qor3, NADPH:quinone reductase in Haloferax volcanii

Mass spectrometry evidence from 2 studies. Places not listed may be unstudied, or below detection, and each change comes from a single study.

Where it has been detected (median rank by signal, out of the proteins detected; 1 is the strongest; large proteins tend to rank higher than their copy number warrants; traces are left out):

- cultured cells  no. 340 of 2200 (1 study)

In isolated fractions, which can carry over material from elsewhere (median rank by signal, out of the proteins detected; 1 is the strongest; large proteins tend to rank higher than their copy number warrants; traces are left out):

- cultured cells, soluble fraction  no. 340 of 2200 (1 study)
- cultured cells, membranes  no. 590 of 2200 (1 study)